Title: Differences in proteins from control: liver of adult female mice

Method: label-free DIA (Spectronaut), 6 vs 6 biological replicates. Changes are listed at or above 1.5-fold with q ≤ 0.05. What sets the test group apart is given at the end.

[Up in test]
{"gene name": "Gpnmb", "description": "Transmembrane glycoprotein NMB", "fold": "7.4x", "same direction in": "6/6", "q": 0.005}
{"gene name": "Cyria", "description": "CYFIP-related Rac1 interactor A", "fold": "2.9x", "same direction in": "5/5", "q": 0.05}
{"gene name": "Lgals3", "description": "Galectin-3", "fold": "2.9x", "same direction in": "6/6", "q": 0.02}
{"gene name": "Sparc", "description": "SPARC", "fold": "2.5x", "same direction in": "6/6", "q": 0.03}
{"gene name": "Crip1", "description": "Cysteine-rich protein 1", "fold": "2x", "same direction in": "6/6", "q": 0.03}
{"gene name": "Hk3", "description": "Hexokinase-3", "fold": "1.8x", "same direction in": "6/6", "q": 0.04}
{"gene name": "Abcg5", "description": "ATP-binding cassette sub-family G member 5", "fold": "1.7x", "same direction in": "6/6", "q": 0.05}
{"gene name": "Cd68", "description": "Macrosialin", "fold": "1.7x", "same direction in": "6/6", "q": 0.02}
{"gene name": "Saa4", "description": "Serum amyloid A-4 protein", "fold": "1.5x", "same direction in": "6/6", "q": 0.01}

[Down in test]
{"symbol": "Idi1", "protein": "Isopentenyl-diphosphate Delta-isomerase 1", "fold": "3.1x", "same direction in": "6/6", "q": 0.007}
{"symbol": "Fdps", "protein": "Farnesyl pyrophosphate synthase", "fold": "2.3x", "same direction in": "6/6", "q": 0.02}
{"symbol": "Cyp51a1", "protein": "Lanosterol 14-alpha demethylase", "fold": "2.3x", "same direction in": "6/6", "q": 0.01}
{"symbol": "Mvk", "protein": "Mevalonate kinase", "fold": "1.7x", "same direction in": "6/6", "q": 0.03}
{"symbol": "Gck", "protein": "Hexokinase-4", "fold": "1.6x", "same direction in": "6/6", "q": 0.03}

The comparison: fast food-mimicking diet vs low-fat diet, both housed at 22 °C for 24 weeks. Female mice were fed either a fast food-mimicking diet or a low-fat control diet for 24 weeks at 22 °C, and their livers were profiled. The study reports that this diet rapidly causes steatohepatitis, a fatty liver with inflammation.

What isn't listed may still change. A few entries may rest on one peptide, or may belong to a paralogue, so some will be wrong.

Gpnmb, CD68 (macrosialin) and galectin-3 mark lipid-laden macrophages, which gather in inflamed fatty liver. Several cholesterol-synthesis enzymes (Idi1, Fdps, Cyp51a1, Mvk) are lower, as expected from sterol feedback in a cholesterol-loaded liver, and the sterol exporter Abcg5 is higher.